## celA1 – Glucanase in Mycobacterium tuberculosis

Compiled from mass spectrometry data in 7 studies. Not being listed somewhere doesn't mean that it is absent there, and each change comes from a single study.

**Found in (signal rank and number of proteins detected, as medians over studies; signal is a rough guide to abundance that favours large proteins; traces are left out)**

cultured cells — rank 1300 of 2500 (5 studies, 1100 to 1800)

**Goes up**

Mycobacterium tuberculosis H37Ra cells grown in 7H9 medium with OADC; corramycin (0.125x MIC, 5 d) vs DMSO: 2.2x (n=4)
culture filtrate of Mycobacterium tuberculosis clinical isolate S169 cultures; acid stress pH 4.5 vs pH 6.5: 1.9x (n=3)
culture supernatant of Mycobacterium tuberculosis; streptomycin and telaprevir vs streptomycin alone: 1.5x (n=3)

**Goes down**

Mycobacterium tuberculosis H37Rv cultured in Middlebrook 7H9 broth; DETA/NO (20 h) vs untreated: 5.2x (n=3)
cell lysate of Mycobacterium tuberculosis clinical isolate S169 cultures; acid stress pH 4.5 vs pH 6.5: 1.5x (n=3)